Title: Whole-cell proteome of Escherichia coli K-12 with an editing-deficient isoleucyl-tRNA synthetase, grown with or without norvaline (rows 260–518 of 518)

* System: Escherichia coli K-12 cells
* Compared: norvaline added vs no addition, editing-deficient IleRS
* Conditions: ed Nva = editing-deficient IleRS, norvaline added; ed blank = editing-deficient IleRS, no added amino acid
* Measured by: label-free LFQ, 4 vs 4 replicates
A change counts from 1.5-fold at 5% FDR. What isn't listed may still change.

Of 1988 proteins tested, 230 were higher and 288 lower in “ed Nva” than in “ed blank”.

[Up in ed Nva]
* ompX – Outer membrane protein X; 1.9×, 4/4 agree, q=0.002
* aceB – Malate synthase A; 1.9×, 4/4 agree, q=1e-06
* chiA – Probable bifunctional chitinase/lysozyme; 1.9×, 4/4 agree, q=0.004
* slyX – Protein SlyX; 1.9×, 4/4 agree, q=0.007
* yfcE – Phosphodiesterase YfcE; 1.9×, 4/4 agree, q=9e-05
* hisH – Imidazole glycerol phosphate synthase subunit HisH; 1.9×, 4/4 agree, q=0.0004
* ynfB – UPF0482 protein YnfB; 1.9×, 4/4 agree, q=0.003
* treC – Trehalose-6-phosphate hydrolase; 1.9×, 4/4 agree, q=0.001
* gnd – 6-phosphogluconate dehydrogenase, decarboxylating; 1.9×, 4/4 agree, q=3e-06
* ydeI – Uncharacterized protein YdeI; 1.9×, 4/4 agree, q=0.0003
* ompF – Outer membrane porin F; 1.9×, 4/4 agree, q=0.0009
* clpA – ATP-dependent Clp protease ATP-binding subunit ClpA; 1.9×, 4/4 agree, q=2e-05
* eda – KHG/KDPG aldolase; 1.9×, 4/4 agree, q=1e-06
* sodC – Superoxide dismutase [Cu-Zn]; 1.9×, 4/4 agree, q=0.0008
* ybeZ – PhoH-like protein; 1.9×, 4/4 agree, q=3e-06
* osmY – Osmotically-inducible protein Y; 1.9×, 4/4 agree, q=0.002
* yceB – Uncharacterized lipoprotein YceB; 1.9×, 4/4 agree, q=7e-06
* rlmE – Ribosomal RNA large subunit methyltransferase E; 1.9×, 4/4 agree, q=5e-05
* moaB – Molybdenum cofactor biosynthesis protein B; 1.8×, 4/4 agree, q=0.0006
* ackA – Acetate kinase; 1.8×, 4/4 agree, q=5e-06
* yaiA – Uncharacterized protein YaiA; 1.8×, 4/4 agree, q=0.002
* osmC – Peroxiredoxin OsmC; 1.8×, 4/4 agree, q=0.003
* tcyP – L-cystine transporter TcyP; 1.8×, 4/4 agree, q=0.0003
* ihfB – Integration host factor subunit beta; 1.8×, 4/4 agree, q=0.0005
* yccF – Inner membrane protein YccF; 1.8×, 4/4 agree, q=0.0004
* ahpC – Alkyl hydroperoxide reductase C; 1.8×, 4/4 agree, q=2e-05
* speE – Polyamine aminopropyltransferase; 1.8×, 4/4 agree, q=0.0001
* idi – Isopentenyl-diphosphate Delta-isomerase; 1.8×, 4/4 agree, q=0.001
* artQ – Arginine ABC transporter permease protein ArtQ; 1.8×, 4/4 agree, q=0.003
* ahr – Aldehyde reductase Ahr; 1.8×, 4/4 agree, q=0.0001
* ybhB – UPF0098 protein YbhB; 1.8×, 4/4 agree, q=3e-05
* pta – Phosphate acetyltransferase; 1.8×, 4/4 agree, q=1e-06
* sodB – Superoxide dismutase [Fe]; 1.8×, 4/4 agree, q=0.001
* tcyJ – L-cystine-binding protein TcyJ; 1.8×, 4/4 agree, q=1e-06
* tpx – Thiol peroxidase; 1.8×, 4/4 agree, q=8e-05
* deoA – Thymidine phosphorylase; 1.8×, 4/4 agree, q=9e-06
* csgG – Curli production assembly/transport component CsgG; 1.8×, 4/4 agree, q=0.0009
* crl – Sigma factor-binding protein Crl; 1.8×, 4/4 agree, q=2e-05
* lapA – Lipopolysaccharide assembly protein A; 1.7×, 4/4 agree, q=0.004
* pheS – Phenylalanine--tRNA ligase alpha subunit; 1.7×, 4/4 agree, q=4e-06
* yodD – Uncharacterized protein YodD; 1.7×, 4/4 agree, q=0.0006
* dcrB – Inner membrane lipoprotein DcrB; 1.7×, 4/4 agree, q=4e-05
* ychN – Protein YchN; 1.7×, 4/4 agree, q=0.005
* fdx – 2Fe-2S ferredoxin; 1.7×, 4/4 agree, q=0.001
* ptsH – Phosphocarrier protein HPr; 1.7×, 4/4 agree, q=0.02
* osmB – Osmotically-inducible lipoprotein B; 1.7×, 2/2 agree, q=0.04
* pepB – Peptidase B; 1.7×, 4/4 agree, q=2e-05
* gapA – Glyceraldehyde-3-phosphate dehydrogenase A; 1.7×, 4/4 agree, q=6e-05
* yciT – Uncharacterized HTH-type transcriptional regulator YciT; 1.7×, 4/4 agree, q=0.0002
* yacL – UPF0231 protein YacL; 1.7×, 4/4 agree, q=0.0001
* yqjC – Protein YqjC; 1.7×, 4/4 agree, q=0.005
* cysK – Cysteine synthase A; 1.7×, 4/4 agree, q=2e-05
* asnA – Aspartate--ammonia ligase; 1.7×, 4/4 agree, q=6e-05
* gcvP – Glycine dehydrogenase (decarboxylating); 1.7×, 4/4 agree, q=0.002
* deoB – Phosphopentomutase; 1.7×, 4/4 agree, q=3e-06
* yahO – Uncharacterized protein YahO; 1.7×, 4/4 agree, q=0.02
* zapA – Cell division protein ZapA; 1.7×, 4/4 agree, q=0.0004
* rnk – Regulator of nucleoside diphosphate kinase; 1.7×, 4/4 agree, q=0.0005
* proXp-y – Multifunctional Ser/Thr-tRNA deacylase ProXp-y; 1.7×, 4/4 agree, q=0.0002
* hisA – 1-(5-phosphoribosyl)-5-[(5-phosphoribosylamino)methylideneamino] imidazole-4-carboxamide isomerase; 1.7×, 4/4 agree, q=0.0001
* hscA – Chaperone protein HscA; 1.7×, 4/4 agree, q=6e-05
* potD – Spermidine/putrescine-binding periplasmic protein; 1.7×, 4/4 agree, q=4e-05
* aphA – Class B acid phosphatase; 1.7×, 4/4 agree, q=0.0003
* ilvE – Branched-chain-amino-acid aminotransferase; 1.7×, 4/4 agree, q=0.0001
* paeA – Polyamine export protein; 1.7×, 4/4 agree, q=0.0001
* glnP – Glutamine transport system permease protein GlnP; 1.7×, 4/4 agree, q=0.0001
* lpp – Major outer membrane lipoprotein Lpp; 1.6×, 4/4 agree, q=0.0004
* secB – Protein-export protein SecB; 1.6×, 4/4 agree, q=0.04
* dppC – Dipeptide transport system permease protein DppC; 1.6×, 4/4 agree, q=0.004
* yccX – Acylphosphatase; 1.6×, 4/4 agree, q=3e-05
* pheT – Phenylalanine--tRNA ligase beta subunit; 1.6×, 4/4 agree, q=6e-05
* pckA – Phosphoenolpyruvate carboxykinase (ATP); 1.6×, 4/4 agree, q=2e-05
* yhhA – Uncharacterized protein YhhA; 1.6×, 4/4 agree, q=0.005
* yoaH – UPF0181 protein YoaH; 1.6×, 4/4 agree, q=0.01
* udp – Uridine phosphorylase; 1.6×, 4/4 agree, q=0.0005
* rpiA – Ribose-5-phosphate isomerase A; 1.6×, 4/4 agree, q=0.005
* ydcY – Uncharacterized protein YdcY; 1.6×, 2/2 agree, q=0.03
* tas – Protein tas; 1.6×, 4/4 agree, q=0.002
* moaD – Molybdopterin synthase sulfur carrier subunit; 1.6×, 4/4 agree, q=0.0005
* dppF – Dipeptide transport ATP-binding protein DppF; 1.6×, 4/4 agree, q=0.0002
* galU – UTP--glucose-1-phosphate uridylyltransferase; 1.6×, 4/4 agree, q=5e-05
* yajC – Sec translocon accessory complex subunit YajC; 1.6×, 4/4 agree, q=6e-06
* ppiB – Peptidyl-prolyl cis-trans isomerase B; 1.6×, 4/4 agree, q=0.04
* dcyD – D-cysteine desulfhydrase; 1.6×, 4/4 agree, q=2e-05
* moaE – Molybdopterin synthase catalytic subunit; 1.6×, 4/4 agree, q=0.02
* yieP – Uncharacterized HTH-type transcriptional regulator YieP; 1.6×, 4/4 agree, q=9e-05
* pheA – Bifunctional chorismate mutase/prephenate dehydratase; 1.6×, 4/4 agree, q=0.0002
* acrA – Multidrug efflux pump subunit AcrA; 1.6×, 4/4 agree, q=0.0005
* argB – Acetylglutamate kinase; 1.6×, 4/4 agree, q=3e-05
* argE – Acetylornithine deacetylase; 1.6×, 4/4 agree, q=0.0003
* ftnA – Bacterial non-heme ferritin; 1.6×, 4/4 agree, q=0.02
* grxB – Glutaredoxin 2; 1.6×, 4/4 agree, q=9e-05
* tsf – Elongation factor Ts; 1.6×, 4/4 agree, q=1e-05
* tolB – Tol-Pal system protein TolB; 1.6×, 4/4 agree, q=3e-05
* mlaC – Intermembrane phospholipid transport system binding protein MlaC; 1.6×, 4/4 agree, q=0.002
* zur – Zinc uptake regulation protein; 1.6×, 4/4 agree, q=0.002
* prlC – Oligopeptidase A; 1.6×, 4/4 agree, q=3e-05
* pfkB – ATP-dependent 6-phosphofructokinase isozyme 2; 1.5×, 4/4 agree, q=2e-05
* speD – S-adenosylmethionine decarboxylase proenzyme; 1.5×, 4/4 agree, q=0.004
* glpD – Aerobic glycerol-3-phosphate dehydrogenase; 1.5×, 4/4 agree, q=0.0004
* pykA – Pyruvate kinase II; 1.5×, 4/4 agree, q=5e-05
* ddlA – D-alanine--D-alanine ligase A; 1.5×, 4/4 agree, q=0.0002
* matP – Macrodomain Ter protein; 1.5×, 4/4 agree, q=0.002
* nrdR – Transcriptional repressor NrdR; 1.5×, 4/4 agree, q=0.0001
* frdA – Fumarate reductase flavoprotein subunit; 1.5×, 4/4 agree, q=0.0001
* pncC – Nicotinamide-nucleotide amidohydrolase PncC; 1.5×, 4/4 agree, q=0.001
* yfcF – Glutathione S-transferase YfcF; 1.5×, 4/4 agree, q=0.0003
* deoC – Deoxyribose-phosphate aldolase; 1.5×, 4/4 agree, q=7e-05
* fbaA – Fructose-bisphosphate aldolase class 2; 1.5×, 4/4 agree, q=0.0008
* hns – DNA-binding protein H-NS; 1.5×, 4/4 agree, q=0.0004
* tehB – Tellurite methyltransferase; 1.5×, 4/4 agree, q=0.0003
* dppD – Dipeptide transport ATP-binding protein DppD; 1.5×, 4/4 agree, q=0.0008
* glnH – Glutamine-binding periplasmic protein; 1.5×, 4/4 agree, q=7e-05
* ybhG – UPF0194 membrane protein YbhG; 1.5×, 4/4 agree, q=2e-05
* ilvC – Ketol-acid reductoisomerase (NADP(+)); 1.5×, 4/4 agree, q=0.0002
* cydA – Cytochrome bd-I ubiquinol oxidase subunit 1; 1.5×, 4/4 agree, q=9e-06
* obgE – GTPase ObgE/CgtA; 1.5×, 4/4 agree, q=0.0003
* ebgR – HTH-type transcriptional regulator EbgR; 1.5×, 4/4 agree, q=0.0002

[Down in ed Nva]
* exoX – Exodeoxyribonuclease 10; 2×, 2/2 agree, q=0.0004
* clsB – Cardiolipin synthase B; 2×, 4/4 agree, q=8e-05
* plsX – Phosphate acyltransferase; 2×, 4/4 agree, q=2e-05
* stpA – DNA-binding protein StpA; 2×, 4/4 agree, q=3e-05
* waaS – Lipopolysaccharide core biosynthesis protein WaaS; 2×, 4/4 agree, q=6e-05
* dnaB – Replicative DNA helicase DnaB; 2×, 4/4 agree, q=3e-06
* emtA – Endo-type membrane-bound lytic murein transglycosylase A; 2×, 4/4 agree, q=3e-06
* amyA – Cytoplasmic alpha-amylase; 2×, 4/4 agree, q=9e-06
* adhP – Alcohol dehydrogenase, propanol-preferring; 2×, 4/4 agree, q=0.0003
* trkA – Trk system potassium uptake protein TrkA; 2×, 4/4 agree, q=5e-06
* yebV – Uncharacterized protein YebV; 2×, 4/4 agree, q=0.01
* trhO – tRNA uridine(34) hydroxylase; 2×, 4/4 agree, q=0.0004
* fhuE – Hydroxamate siderophore receptor FhuE; 1.9×, 4/4 agree, q=0.0002
* sucD – Succinate--CoA ligase [ADP-forming] subunit alpha; 1.9×, 4/4 agree, q=1e-06
* hemD – Uroporphyrinogen-III synthase; 1.9×, 3/3 agree, q=0.0004
* pepE – Peptidase E; 1.9×, 4/4 agree, q=0.0009
* mrr – Type IV methyl-directed restriction enzyme EcoKMrr; 1.9×, 4/4 agree, q=4e-05
* ggaR – HTH-type transcriptional regulator GgaR; 1.9×, 4/4 agree, q=8e-05
* coaA – Pantothenate kinase; 1.9×, 4/4 agree, q=3e-06
* pyrD – Dihydroorotate dehydrogenase (quinone); 1.9×, 4/4 agree, q=4e-06
* tonB – Protein TonB; 1.9×, 4/4 agree, q=0.0001
* yhdP – Intermembrane phospholipid transporter YhdP; 1.9×, 4/4 agree, q=3e-05
* ylaC – Inner membrane protein YlaC; 1.9×, 3/3 agree, q=0.004
* mdoB – Phosphoglycerol transferase I; 1.9×, 4/4 agree, q=3e-05
* yegS – Lipid kinase YegS; 1.9×, 3/3 agree, q=0.0005
* thyA – Thymidylate synthase; 1.9×, 4/4 agree, q=3e-06
* yjhU – Uncharacterized transcriptional regulator YjhU; 1.9×, 4/4 agree, q=0.0003
* sufE – Cysteine desulfuration protein SufE; 1.9×, 4/4 agree, q=0.003
* sucC – Succinate--CoA ligase [ADP-forming] subunit beta; 1.9×, 4/4 agree, q=5e-06
* dapD – 2,3,4,5-tetrahydropyridine-2,6-dicarboxylate N-succinyltransferase; 1.9×, 4/4 agree, q=6e-07
* malP – Maltodextrin phosphorylase; 1.8×, 4/4 agree, q=7e-05
* malK – Maltose/maltodextrin import ATP-binding protein MalK; 1.8×, 2/2 agree, q=0.003
* ldcC – Constitutive lysine decarboxylase; 1.8×, 4/4 agree, q=0.002
* fadR – Fatty acid metabolism regulator protein; 1.8×, 4/4 agree, q=3e-05
* ydhS – Uncharacterized protein YdhS; 1.8×, 4/4 agree, q=1e-05
* yagU – Inner membrane protein YagU; 1.8×, 4/4 agree, q=0.0003
* thrA – Bifunctional aspartokinase/homoserine dehydrogenase 1; 1.8×, 4/4 agree, q=9e-07
* acnB – Aconitate hydratase B; 1.8×, 4/4 agree, q=3e-05
* wbbI – Beta-1,6-galactofuranosyltransferase WbbI; 1.8×, 4/4 agree, q=6e-06
* aroL – Shikimate kinase 2; 1.8×, 4/4 agree, q=0.008
* yibF – Uncharacterized GST-like protein YibF; 1.8×, 4/4 agree, q=7e-05
* rpoN – RNA polymerase sigma-54 factor; 1.8×, 4/4 agree, q=2e-05
* surE – 5'/3'-nucleotidase SurE; 1.8×, 4/4 agree, q=0.0003
* exbD – Biopolymer transport protein ExbD; 1.8×, 4/4 agree, q=6e-05
* cusS – Sensor histidine kinase CusS; 1.8×, 4/4 agree, q=0.005
* ubiT – Ubiquinone biosynthesis accessory factor UbiT; 1.8×, 4/4 agree, q=0.004
* pgsA – CDP-diacylglycerol--glycerol-3-phosphate 3-phosphatidyltransferase; 1.8×, 2/2 agree, q=0.003
* acs – Acetyl-coenzyme A synthetase; 1.8×, 4/4 agree, q=3e-05
* rppH – RNA pyrophosphohydrolase; 1.8×, 3/3 agree, q=0.02
* yafK – Putative L,D-transpeptidase YafK; 1.8×, 4/4 agree, q=0.008
* recJ – Single-stranded-DNA-specific exonuclease RecJ; 1.7×, 4/4 agree, q=0.0002
* gltA – Citrate synthase; 1.7×, 4/4 agree, q=0.0006
* wecD – dTDP-fucosamine acetyltransferase; 1.7×, 2/2 agree, q=0.02
* ybhP – Uncharacterized protein YbhP; 1.7×, 4/4 agree, q=0.0001
* recD – RecBCD enzyme subunit RecD; 1.7×, 3/3 agree, q=0.001
* btsR – Transcriptional regulatory protein BtsR; 1.7×, 2/2 agree, q=0.03
* argA – Amino-acid acetyltransferase; 1.7×, 4/4 agree, q=0.0001
* ftsI – Peptidoglycan D,D-transpeptidase FtsI; 1.7×, 4/4 agree, q=3e-06
* clcA – H(+)/Cl(-) exchange transporter ClcA; 1.7×, 3/3 agree, q=0.004
* gsk – Guanosine-inosine kinase; 1.7×, 4/4 agree, q=3e-05
* ftsK – DNA translocase FtsK; 1.7×, 4/4 agree, q=6e-06
* rnb – Exoribonuclease 2; 1.7×, 4/4 agree, q=2e-05
* grcA – Autonomous glycyl radical cofactor; 1.7×, 4/4 agree, q=0.03
* wecC – UDP-N-acetyl-D-mannosamine dehydrogenase; 1.7×, 4/4 agree, q=0.0002
* fepB – Ferric enterobactin-binding periplasmic protein FepB; 1.7×, 4/4 agree, q=0.0001
* ycbB – Probable L,D-transpeptidase YcbB; 1.7×, 4/4 agree, q=3e-05
* uidR – HTH-type transcriptional regulator UidR; 1.7×, 4/4 agree, q=0.01
* rfbA – Glucose-1-phosphate thymidylyltransferase 1; 1.7×, 4/4 agree, q=1e-05
* trmD – tRNA (guanine-N(1)-)-methyltransferase; 1.7×, 4/4 agree, q=0.0001
* fhuC – Iron(3+)-hydroxamate import ATP-binding protein FhuC; 1.7×, 4/4 agree, q=0.01
* cusR – Transcriptional regulatory protein CusR; 1.7×, 4/4 agree, q=0.004
* ampD – 1,6-anhydro-N-acetylmuramyl-L-alanine amidase AmpD; 1.7×, 3/3 agree, q=0.001
* uraA – Uracil permease; 1.7×, 3/3 agree, q=0.0005
* glpX – Fructose-1,6-bisphosphatase 1 class 2; 1.7×, 4/4 agree, q=5e-05
* mnmG – tRNA uridine 5-carboxymethylaminomethyl modification enzyme MnmG; 1.7×, 4/4 agree, q=7e-05
* yncE – Uncharacterized protein YncE; 1.7×, 4/4 agree, q=0.0002
* thrC – Threonine synthase; 1.7×, 4/4 agree, q=9e-05
* glcB – Malate synthase G; 1.7×, 4/4 agree, q=2e-05
* malY – Protein MalY; 1.7×, 4/4 agree, q=0.001
* ubiC – Chorismate pyruvate-lyase; 1.7×, 4/4 agree, q=0.0002
* aroA – 3-phosphoshikimate 1-carboxyvinyltransferase; 1.7×, 4/4 agree, q=3e-05
* yiiQ – Uncharacterized protein YiiQ; 1.7×, 4/4 agree, q=3e-05
* mltA – Membrane-bound lytic murein transglycosylase A; 1.7×, 4/4 agree, q=3e-05
* ybdF – Uncharacterized protein YbdF; 1.6×, 4/4 agree, q=0.0007
* gltJ – Glutamate/aspartate import permease protein GltJ; 1.6×, 4/4 agree, q=0.002
* waaU – Putative lipopolysaccharide heptosyltransferase 4; 1.6×, 4/4 agree, q=9e-05
* maeA – NAD-dependent malic enzyme; 1.6×, 4/4 agree, q=7e-06
* galT – Galactose-1-phosphate uridylyltransferase; 1.6×, 4/4 agree, q=9e-05
* ypdB – Transcriptional regulatory protein YpdB; 1.6×, 4/4 agree, q=0.0006
* ppx – Exopolyphosphatase; 1.6×, 4/4 agree, q=7e-05
* rnd – Ribonuclease D; 1.6×, 4/4 agree, q=0.0003
* ybaQ – Uncharacterized HTH-type transcriptional regulator YbaQ; 1.6×, 3/3 agree, q=0.004
* barA – Signal transduction histidine-protein kinase BarA; 1.6×, 4/4 agree, q=0.0002
* hsdM – Type I restriction enzyme EcoKI methylase subunit; 1.6×, 4/4 agree, q=5e-05
* ftsW – Probable peptidoglycan glycosyltransferase FtsW; 1.6×, 4/4 agree, q=0.003
* hemA – Glutamyl-tRNA reductase; 1.6×, 3/3 agree, q=0.009
* kch – Voltage-gated potassium channel Kch; 1.6×, 4/4 agree, q=0.0009
* rfbB – dTDP-glucose 4,6-dehydratase 1; 1.6×, 4/4 agree, q=0.0001
* yajD – Putative HNH nuclease YajD; 1.6×, 4/4 agree, q=0.0005
* ugpQ – Glycerophosphodiester phosphodiesterase, cytoplasmic; 1.6×, 4/4 agree, q=2e-05
* corA – Magnesium transport protein CorA; 1.6×, 4/4 agree, q=0.0001
* sbcC – Nuclease SbcCD subunit C; 1.6×, 2/2 agree, q=0.004
* ppnN – Pyrimidine/purine nucleotide 5'-monophosphate nucleosidase; 1.6×, 4/4 agree, q=2e-05
* yojI – ABC transporter ATP-binding/permease protein YojI; 1.6×, 4/4 agree, q=0.0003
* sucA – 2-oxoglutarate dehydrogenase E1 component; 1.6×, 4/4 agree, q=3e-05
* kup – Low affinity potassium transport system protein Kup; 1.6×, 4/4 agree, q=0.001
* proV – Glycine betaine/proline betaine transport system ATP-binding protein ProV; 1.6×, 4/4 agree, q=0.008
* yjjV – Uncharacterized metal-dependent hydrolase YjjV; 1.6×, 4/4 agree, q=0.0003
* xerC – Tyrosine recombinase XerC; 1.6×, 3/3 agree, q=0.0003
* puuR – HTH-type transcriptional regulator PuuR; 1.6×, 4/4 agree, q=0.0005
* codB – Cytosine permease; 1.6×, 4/4 agree, q=0.0003
* cmoB – tRNA U34 carboxymethyltransferase; 1.6×, 4/4 agree, q=0.001
* rpiR – HTH-type transcriptional regulator RpiR; 1.6×, 4/4 agree, q=0.0006
* folA – Dihydrofolate reductase; 1.6×, 4/4 agree, q=0.002
* yacC – Uncharacterized protein YacC; 1.6×, 4/4 agree, q=0.01
* basR – Transcriptional regulatory protein BasR; 1.6×, 2/2 agree, q=0.01
* wbbK – Putative glycosyltransferase WbbK; 1.6×, 4/4 agree, q=1e-05
* rsmE – Ribosomal RNA small subunit methyltransferase E; 1.5×, 4/4 agree, q=0.0005
* mdtA – Multidrug resistance protein MdtA; 1.5×, 4/4 agree, q=0.004
* hexR – HTH-type transcriptional regulator HexR; 1.5×, 4/4 agree, q=0.002
* sufS – Cysteine desulfurase; 1.5×, 4/4 agree, q=0.0008
* yhiI – Uncharacterized protein YhiI; 1.5×, 4/4 agree, q=5e-05
* dkgB – Methylglyoxal reductase DkgB; 1.5×, 4/4 agree, q=0.0002
* yfhM – Alpha-2-macroglobulin; 1.5×, 4/4 agree, q=2e-05
* rfbD – dTDP-4-dehydrorhamnose reductase; 1.5×, 4/4 agree, q=0.0003
* glpR – Glycerol-3-phosphate regulon repressor; 1.5×, 4/4 agree, q=0.0001
* pepP – Xaa-Pro aminopeptidase; 1.5×, 4/4 agree, q=8e-06
* ptsP – Phosphoenolpyruvate-dependent phosphotransferase system; 1.5×, 4/4 agree, q=2e-05
* rlmF – Ribosomal RNA large subunit methyltransferase F; 1.5×, 4/4 agree, q=0.0006
* rfaH – Transcription antitermination protein RfaH; 1.5×, 4/4 agree, q=0.0009
* ftsQ – Cell division protein FtsQ; 1.5×, 4/4 agree, q=0.007
* mukF – Chromosome partition protein MukF; 1.5×, 4/4 agree, q=0.0001
* ravA – Regulatory ATPase RavA; 1.5×, 4/4 agree, q=0.0003
* nei – Endonuclease 8; 1.5×, 4/4 agree, q=0.0006
* plsC – 1-acyl-sn-glycerol-3-phosphate acyltransferase; 1.5×, 4/4 agree, q=0.001
* nuoF – NADH-quinone oxidoreductase subunit F; 1.5×, 4/4 agree, q=0.0001
* rlmI – Ribosomal RNA large subunit methyltransferase I; 1.5×, 4/4 agree, q=2e-05
* trmB – tRNA (guanine-N(7)-)-methyltransferase; 1.5×, 4/4 agree, q=0.0009
* pyrG – CTP synthase; 1.5×, 4/4 agree, q=0.0003
* speA – Biosynthetic arginine decarboxylase; 1.5×, 4/4 agree, q=4e-06
* lldD – L-lactate dehydrogenase; 1.5×, 4/4 agree, q=0.002